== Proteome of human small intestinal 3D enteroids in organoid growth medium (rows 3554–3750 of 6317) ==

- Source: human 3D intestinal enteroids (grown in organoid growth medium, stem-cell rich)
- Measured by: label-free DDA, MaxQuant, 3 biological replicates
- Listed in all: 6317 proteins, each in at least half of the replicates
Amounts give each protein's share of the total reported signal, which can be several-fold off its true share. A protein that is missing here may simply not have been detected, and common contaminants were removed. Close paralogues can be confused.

MPHOSPH10 (U3 small nucleolar ribonucleoprotein protein MPP10) [O00566]: 14 ppm; METTL26 (Methyltransferase-like 26) [Q96S19]: 14 ppm; PEX6 (Peroxisomal ATPase PEX6) [Q13608]: 14 ppm; LAMTOR5 (Ragulator complex protein LAMTOR5) [O43504]: 14 ppm; SPARC (SPARC) [P09486]: 14 ppm; SFXN2 (Sideroflexin-2) [Q96NB2]: 14 ppm; CHMP7 (Charged multivesicular body protein 7) [Q8WUX9]: 14 ppm; LIG3 (DNA ligase 3) [P49916]: 14 ppm; RNPEPL1 (Aminopeptidase RNPEPL1) [Q9HAU8]: 14 ppm; DTD1 (D-aminoacyl-tRNA deacylase 1) [Q8TEA8]: 13 ppm; MDC1 (Mediator of DNA damage checkpoint protein 1) [Q14676]: 13 ppm; CDS2 (Phosphatidate cytidylyltransferase 2) [O95674]: 13 ppm; EPHX2 (Bifunctional epoxide hydrolase 2) [P34913]: 13 ppm.
MOSPD2 (Motile sperm domain-containing protein 2) [Q8NHP6]: 13 ppm; GID8 (Glucose-induced degradation protein 8 homolog) [Q9NWU2]: 13 ppm; CHMP4C (Charged multivesicular body protein 4c) [Q96CF2]: 13 ppm; SLC44A4 (Choline transporter-like protein 4) [Q53GD3]: 13 ppm; EMC7 (Endoplasmic reticulum membrane protein complex subunit 7) [Q9NPA0]: 13 ppm; KGD4 (Alpha-ketoglutarate dehydrogenase component 4) [P82909]: 13 ppm; RAB9A (Ras-related protein Rab-9A) [P51151]: 13 ppm; RDH13 (Retinol dehydrogenase 13) [Q8NBN7]: 13 ppm; NCBP2 (Nuclear cap-binding protein subunit 2) [P52298]: 13 ppm; EPB41L3 (Band 4.1-like protein 3) [Q9Y2J2]: 13 ppm; MGAT3 (Beta-1,4-mannosyl-glycoprotein 4-beta-N-acetylglucosaminyltransferase) [Q09327]: 13 ppm; IREB2 (Iron-responsive element-binding protein 2) [P48200]: 13 ppm; SPG7 (Mitochondrial inner membrane m-AAA protease component paraplegin) [Q9UQ90]: 13 ppm.
ORC3 (Origin recognition complex subunit 3) [Q9UBD5]: 13 ppm; VPS8 (Vacuolar protein sorting-associated protein 8 homolog) [Q8N3P4]: 13 ppm; TGOLN2 (Trans-Golgi network integral membrane protein 2) [O43493]: 13 ppm; PPM1A (Protein phosphatase 1A) [P35813]: 13 ppm; MT-ATP8 (ATP synthase F(0) complex subunit 8) [P03928]: 13 ppm; BRD2 (Bromodomain-containing protein 2) [P25440]: 13 ppm; KYAT1 (Kynurenine--oxoglutarate transaminase 1) [Q16773]: 13 ppm; BLOC1S2 (Biogenesis of lysosome-related organelles complex 1 subunit 2) [Q6QNY1]: 13 ppm; NMD3 (60S ribosomal export protein NMD3) [Q96D46]: 13 ppm; HACD2 (Very-long-chain (3R)-3-hydroxyacyl-CoA dehydratase 2) [Q6Y1H2]: 13 ppm; TMEM41A (Transmembrane protein 41A) [Q96HV5]: 13 ppm; WARS2 (Tryptophan--tRNA ligase, mitochondrial) [Q9UGM6]: 13 ppm; HS2ST1 (Heparan sulfate 2-O-sulfotransferase 1) [Q7LGA3]: 13 ppm.
ADA (Adenosine deaminase) [P00813]: 13 ppm; SH2D4A (SH2 domain-containing protein 4A) [Q9H788]: 13 ppm; PTTG1IP (Pituitary tumor-transforming gene 1 protein-interacting protein) [P53801]: 13 ppm; POGLUT3 (Protein O-glucosyltransferase 3) [Q7Z4H8]: 13 ppm; COX11 (Cytochrome c oxidase assembly protein COX11, mitochondrial) [Q9Y6N1]: 13 ppm; CREB1 (Cyclic AMP-responsive element-binding protein 1) [P16220]: 13 ppm; CCDC134 (Coiled-coil domain-containing protein 134) [Q9H6E4]: 13 ppm; THOC1 (THO complex subunit 1) [Q96FV9]: 13 ppm; STRIP1 (Striatin-interacting protein 1) [Q5VSL9]: 13 ppm; PYCR3 (Pyrroline-5-carboxylate reductase 3) [Q53H96]: 13 ppm; PPM1B (Protein phosphatase 1B) [O75688]: 13 ppm; PNKD (Probable thioesterase PNKD) [Q8N490]: 13 ppm; KPNA1 (Importin subunit alpha-5) [P52294]: 13 ppm.
MPG (DNA-3-methyladenine glycosylase) [P29372]: 13 ppm; SCO2 (Protein SCO2 homolog, mitochondrial) [O43819]: 13 ppm; CNNM3 (Metal transporter CNNM3) [Q8NE01]: 13 ppm; DIAPH2 (Protein diaphanous homolog 2) [O60879]: 13 ppm; YIPF2 (Protein YIPF2) [Q9BWQ6]: 13 ppm; CDIPT (CDP-diacylglycerol--inositol 3-phosphatidyltransferase) [O14735]: 13 ppm; DNAJC19 (Mitochondrial import inner membrane translocase subunit TIM14) [Q96DA6]: 13 ppm; MRPS12 (Small ribosomal subunit protein uS12m) [O15235]: 13 ppm; TMC5 (Transmembrane channel-like protein 5) [Q6UXY8]: 13 ppm; RIOX1 (Ribosomal oxygenase 1) [Q9H6W3]: 13 ppm; MRPL32 (Large ribosomal subunit protein bL32m) [Q9BYC8]: 13 ppm; MYD88 (Myeloid differentiation primary response protein MyD88) [Q99836]: 13 ppm; TMEM263 (Transmembrane protein 263) [Q8WUH6]: 13 ppm.
PDZD11 (PDZ domain-containing protein 11) [Q5EBL8]: 13 ppm; WDR33 (pre-mRNA 3' end processing protein WDR33) [Q9C0J8]: 13 ppm; ARIH1 (E3 ubiquitin-protein ligase ARIH1) [Q9Y4X5]: 13 ppm; ITGB5 (Integrin beta-5) [P18084]: 13 ppm; TOR2A (Torsin-2A) [Q5JU69]: 13 ppm; RABL3 (Rab-like protein 3) [Q5HYI8]: 13 ppm; GALNS (N-acetylgalactosamine-6-sulfatase) [P34059]: 13 ppm; DCAF8 (DDB1- and CUL4-associated factor 8) [Q5TAQ9]: 13 ppm; ZKSCAN1 (Zinc finger protein with KRAB and SCAN domains 1) [P17029]: 13 ppm; SZRD1 (SUZ RNA-binding domain-containing) [Q7Z422]: 13 ppm; VSNL1 (Visinin-like protein 1) [P62760]: 13 ppm; STBD1 (Starch-binding domain-containing protein 1) [O95210]: 13 ppm; EIF4G3 (Eukaryotic translation initiation factor 4 gamma 3) [O43432]: 13 ppm.
TRIM2 (Tripartite motif-containing protein 2) [Q9C040]: 13 ppm; VTI1B (Vesicle transport through interaction with t-SNAREs homolog 1B) [Q9UEU0]: 13 ppm; GLRX5 (Glutaredoxin-related protein 5, mitochondrial) [Q86SX6]: 13 ppm; KCNQ1 (Potassium voltage-gated channel subfamily KQT member 1) [P51787]: 13 ppm; LUC7L (Putative RNA-binding protein Luc7-like 1) [Q9NQ29]: 13 ppm; PUS7 (Pseudouridylate synthase 7 homolog) [Q96PZ0]: 13 ppm; PHIP (PH-interacting protein) [Q8WWQ0]: 13 ppm; CREG1 (Protein CREG1) [O75629]: 13 ppm; AAK1 (AP2-associated protein kinase 1) [Q2M2I8]: 13 ppm; TANC1 (Protein TANC1) [Q9C0D5]: 13 ppm; BLOC1S3 (Biogenesis of lysosome-related organelles complex 1 subunit 3) [Q6QNY0]: 13 ppm; GET4 (Golgi to ER traffic protein 4 homolog) [Q7L5D6]: 13 ppm; SPG21 (Maspardin) [Q9NZD8]: 13 ppm.
NOL3 (Nucleolar protein 3) [O60936]: 13 ppm; CLDN7 (Claudin-7) [O95471]: 13 ppm; SAP30BP (SAP30-binding protein) [Q9UHR5]: 13 ppm; PFKFB4 (6-phosphofructo-2-kinase/fructose-2,6-bisphosphatase 4) [Q16877]: 13 ppm; OSBPL2 (Oxysterol-binding protein-related protein 2) [Q9H1P3]: 13 ppm; EARS2 (Nondiscriminating glutamyl-tRNA synthetase EARS2, mitochondrial) [Q5JPH6]: 13 ppm; PDPK1/PDPK2P (3-phosphoinositide-dependent protein kinase 1) [O15530]: 13 ppm; GLA (Alpha-galactosidase A) [P06280]: 13 ppm; YTHDF3 (YTH domain-containing family protein 3) [Q7Z739]: 13 ppm; SYK (Tyrosine-protein kinase SYK) [P43405]: 13 ppm; NDUFAF4 (NADH dehydrogenase [ubiquinone] 1 alpha subcomplex assembly factor 4) [Q9P032]: 13 ppm; UPF2 (Regulator of nonsense transcripts 2) [Q9HAU5]: 13 ppm; ITSN2 (Intersectin-2) [Q9NZM3]: 13 ppm.
RIF1 (Telomere-associated protein RIF1) [Q5UIP0]: 12 ppm; MROH1 (Maestro heat-like repeat-containing protein family member 1) [Q8NDA8]: 12 ppm; MAGI1 (Membrane-associated guanylate kinase, WW and PDZ domain-containing protein 1) [Q96QZ7]: 12 ppm; MRPL27 (Large ribosomal subunit protein bL27m) [Q9P0M9]: 12 ppm; ALG8 (Dolichyl pyrophosphate Glc1Man9GlcNAc2 alpha-1,3-glucosyltransferase) [Q9BVK2]: 12 ppm; THNSL1 (Threonine synthase-like 1) [Q8IYQ7]: 12 ppm; AFG2B (ATPase family gene 2 protein homolog B) [Q9BVQ7]: 12 ppm; PPIE (Peptidyl-prolyl cis-trans isomerase E) [Q9UNP9]: 12 ppm; NUP37 (Nucleoporin Nup37) [Q8NFH4]: 12 ppm; PCID2 (PCI domain-containing protein 2) [Q5JVF3]: 12 ppm; ROMO1 (Reactive oxygen species modulator 1) [P60602]: 12 ppm; POLE3 (DNA polymerase epsilon subunit 3) [Q9NRF9]: 12 ppm; CDC42EP4 (Cdc42 effector protein 4) [Q9H3Q1]: 12 ppm.
DHX38 (Pre-mRNA-splicing factor ATP-dependent RNA helicase PRP16) [Q92620]: 12 ppm; REPS1 (RalBP1-associated Eps domain-containing protein 1) [Q96D71]: 12 ppm; MRPL54 (Large ribosomal subunit protein mL54) [Q6P161]: 12 ppm; SUPT6H (Transcription elongation factor SPT6) [Q7KZ85]: 12 ppm; ZNF598 (E3 ubiquitin-protein ligase ZNF598) [Q86UK7]: 12 ppm; ELF3 (ETS-related transcription factor Elf-3) [P78545]: 12 ppm; EIPR1 (EARP and GARP complex-interacting protein 1) [Q53HC9]: 12 ppm; FAM50A (Protein FAM50A) [Q14320]: 12 ppm; INTS4 (Integrator complex subunit 4) [Q96HW7]: 12 ppm; SMIM22 (Small integral membrane protein 22) [K7EJ46]: 12 ppm; ATPAF2 (ATP synthase mitochondrial F1 complex assembly factor 2) [Q8N5M1]: 12 ppm; PPP1R21 (Protein phosphatase 1 regulatory subunit 21) [Q6ZMI0]: 12 ppm; RSL24D1 (Probable ribosome biogenesis protein RLP24) [Q9UHA3]: 12 ppm.
VIPAS39 (Spermatogenesis-defective protein 39 homolog) [Q9H9C1]: 12 ppm; ACAP2 (Arf-GAP with coiled-coil, ANK repeat and PH domain-containing protein 2) [Q15057]: 12 ppm; NTMT1 (N-terminal Xaa-Pro-Lys N-methyltransferase 1) [Q9BV86]: 12 ppm; TUBAL3 (Tubulin alpha chain-like 3) [A6NHL2]: 12 ppm; TPD52L1 (Tumor protein D53) [Q16890]: 12 ppm; CCNK (Cyclin-K) [O75909]: 12 ppm; CBFB (Core-binding factor subunit beta) [Q13951]: 12 ppm; STX18 (Syntaxin-18) [Q9P2W9]: 12 ppm; SPINT2 (Kunitz-type protease inhibitor 2) [O43291]: 12 ppm; PPAN (Suppressor of SWI4 1 homolog) [Q9NQ55]: 12 ppm; UNC93B1 (Protein unc-93 homolog B1) [Q9H1C4]: 12 ppm; RBBP9 (Serine hydrolase RBBP9) [O75884]: 12 ppm; SLC25A20 (Mitochondrial carnitine/acylcarnitine carrier protein) [O43772]: 12 ppm.
AASDHPPT (L-aminoadipate-semialdehyde dehydrogenase-phosphopantetheinyl transferase) [Q9NRN7]: 12 ppm; DR1 (Protein Dr1) [Q01658]: 12 ppm; MRPL41 (Large ribosomal subunit protein mL41) [Q8IXM3]: 12 ppm; TMA16 (Translation machinery-associated protein 16) [Q96EY4]: 12 ppm; HIGD1A (HIG1 domain family member 1A, mitochondrial) [Q9Y241]: 12 ppm; SP100 (Nuclear autoantigen Sp-100) [P23497]: 12 ppm; AKAP17A (A-kinase anchor protein 17A) [Q02040]: 12 ppm; ACAD8 (Isobutyryl-CoA dehydrogenase, mitochondrial) [Q9UKU7]: 12 ppm; CAV1 (Caveolin-1) [Q03135]: 12 ppm; COQ6 (Ubiquinone biosynthesis monooxygenase COQ6, mitochondrial) [Q9Y2Z9]: 12 ppm; FTH1 (Ferritin heavy chain) [P02794]: 12 ppm; UBL5 (Ubiquitin-like protein 5) [Q9BZL1]: 12 ppm; AKAP13 (A-kinase anchor protein 13) [Q12802]: 12 ppm.
TMEM147 (BOS complex subunit TMEM147) [Q9BVK8]: 12 ppm; AGPAT1 (1-acyl-sn-glycerol-3-phosphate acyltransferase alpha) [Q99943]: 12 ppm; PHKG2 (Phosphorylase b kinase gamma catalytic chain, liver/testis isoform) [P15735]: 12 ppm; SDSL (Serine dehydratase-like) [Q96GA7]: 12 ppm; MT-CYB (Cytochrome b) [P00156]: 12 ppm; PLSCR3 (Phospholipid scramblase 3) [Q9NRY6]: 12 ppm; CNOT2 (CCR4-NOT transcription complex subunit 2) [Q9NZN8]: 12 ppm; MICALL2 (MICAL-like protein 2) [Q8IY33]: 12 ppm; VPS35L (VPS35 endosomal protein-sorting factor-like) [Q7Z3J2]: 12 ppm; RDH10 (Retinol dehydrogenase 10) [Q8IZV5]: 12 ppm; HINT3 (Adenosine 5'-monophosphoramidase HINT3) [Q9NQE9]: 12 ppm; KHNYN (Protein KHNYN) [O15037]: 12 ppm; NUDT12 (NAD-capped RNA hydrolase NUDT12) [Q9BQG2]: 12 ppm.
NELFCD (Negative elongation factor C/D) [Q8IXH7]: 12 ppm; CEP170B (Centrosomal protein of 170 kDa protein B) [Q9Y4F5]: 12 ppm; ARFIP2 (Arfaptin-2) [P53365]: 12 ppm; SLC39A7 (Zinc transporter SLC39A7) [Q92504]: 12 ppm; TTC9C (Tetratricopeptide repeat protein 9C) [Q8N5M4]: 12 ppm; COA6 (Cytochrome c oxidase assembly factor 6 homolog) [Q5JTJ3]: 12 ppm; TRAPPC12 (Trafficking protein particle complex subunit 12) [Q8WVT3]: 12 ppm; CLN6 (Ceroid-lipofuscinosis neuronal protein 6) [Q9NWW5]: 12 ppm; LYPLAL1 (Lysophospholipase-like protein 1) [Q5VWZ2]: 12 ppm; ACP2 (Lysosomal acid phosphatase) [P11117]: 12 ppm; GTF3C2 (General transcription factor 3C polypeptide 2) [Q8WUA4]: 12 ppm; DLGAP4 (Disks large-associated protein 4) [Q9Y2H0]: 12 ppm; PTGR3 (Prostaglandin reductase 3) [Q8N4Q0]: 12 ppm.
NECAP2 (Adaptin ear-binding coat-associated protein 2) [Q9NVZ3]: 12 ppm; SDHD (Succinate dehydrogenase [ubiquinone] cytochrome b small subunit, mitochondrial) [O14521]: 12 ppm; PEG10 (Retrotransposon-derived protein PEG10) [Q86TG7]: 12 ppm; LMAN2L (VIP36-like protein) [Q9H0V9]: 12 ppm; TMEM259 (Membralin) [Q4ZIN3]: 12 ppm; AGTRAP (Type-1 angiotensin II receptor-associated protein) [Q6RW13]: 12 ppm; PPIL3 (Peptidyl-prolyl cis-trans isomerase-like 3) [Q9H2H8]: 12 ppm; HNMT (Histamine N-methyltransferase) [P50135]: 12 ppm; IKBIP (Inhibitor of nuclear factor kappa-B kinase-interacting protein) [Q70UQ0]: 12 ppm; NUP35 (Nucleoporin NUP35) [Q8NFH5]: 12 ppm; POP7 (Ribonuclease P protein subunit p20) [O75817]: 12 ppm; SLC4A4 (Electrogenic sodium bicarbonate cotransporter 1) [Q9Y6R1]: 12 ppm; MTM1 (Myotubularin) [Q13496]: 12 ppm.
HDDC3 (Guanosine-3',5'-bis(diphosphate) 3'-pyrophosphohydrolase MESH1) [Q8N4P3]: 11 ppm; CCDC86 (Coiled-coil domain-containing protein 86) [Q9H6F5]: 11 ppm.